**Heart metabolites after 8 weeks of treadmill endurance training in male F344 rats**

Male Fischer 344 rats, about 6 months old, ran on a treadmill 5 days a week for 8 weeks. The programme was progressive and was set to roughly 70% of each rat's maximal oxygen uptake. Controls of the same cohort and age were placed on a stationary treadmill on a matching schedule. Heart extracts were profiled by hydrophilic interaction chromatography with positive-mode mass spectrometry.

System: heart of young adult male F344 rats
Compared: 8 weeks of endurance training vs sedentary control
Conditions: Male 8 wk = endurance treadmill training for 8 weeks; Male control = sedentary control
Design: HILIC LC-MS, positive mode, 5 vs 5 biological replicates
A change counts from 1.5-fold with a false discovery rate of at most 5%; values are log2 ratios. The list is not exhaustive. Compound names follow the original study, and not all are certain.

Of 207 compounds tested, 3 were higher and 3 lower in “Male 8 wk” than in “Male control”.

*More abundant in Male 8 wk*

| Name | Log2 fold change | Consistent replicates | q |
| --- | --- | --- | --- |
| Homoarginine | +0.7 | 5/5 | 0.009 |
| Lysine | +0.6 | 5/5 | 0.002 |
| 5-Methylcytosine | +0.6 | 5/5 | 0.007 |

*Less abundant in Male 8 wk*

| Name | Log2 fold change | Consistent replicates | q |
| --- | --- | --- | --- |
| CAR 4:0 | -0.8 | 5/5 | 0.02 |
| Hypotaurine | -0.7 | 5/5 | 0.002 |
| Acisoga | -0.7 | 5/5 | 0.02 |

Only a few of the measured metabolites pass the test for change, and the changes are modest. Homoarginine and lysine rise, while butyrylcarnitine (CAR 4:0) and hypotaurine fall. The same pattern is partly present in rats trained for shorter periods, and it grows with training duration.